## BAX (Apoptosis regulator BAX isoform alpha) in Callithrix jacchus

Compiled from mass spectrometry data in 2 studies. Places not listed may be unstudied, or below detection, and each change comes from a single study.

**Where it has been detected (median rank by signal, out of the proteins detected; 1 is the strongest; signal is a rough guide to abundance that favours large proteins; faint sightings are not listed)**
- testicular peritubular cells: no. 1200 of 2200 (1 study)
- testis: no. 1700 of 2500 (1 study)

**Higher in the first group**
- bleomycin (25 µg/ml, 24 h, analysed after 10 days) vs DMSO vehicle, in immortalized marmoset testicular peritubular cells (iMKTPC) in culture: 1.9× (n=4)